## CAT1 Catalase, Chlamydomonas reinhardtii

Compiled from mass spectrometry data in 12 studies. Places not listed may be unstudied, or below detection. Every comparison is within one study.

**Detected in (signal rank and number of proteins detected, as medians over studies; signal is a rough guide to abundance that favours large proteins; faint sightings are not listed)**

  cultured cells — rank 280 of 1900 (9 studies, middle half 160 to 440)

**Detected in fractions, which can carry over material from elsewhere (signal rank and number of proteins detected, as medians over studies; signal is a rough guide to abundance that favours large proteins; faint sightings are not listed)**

  cultured cells, mitochondria — rank 14 of 600 (1 study)
  cultured cells, culture medium — rank 76 of 690 (1 study)
  cultured cells, thylakoid membranes — rank 140 of 1300 (1 study)
  cultured cells, extracellular vesicles — rank 300 of 1400 (1 study)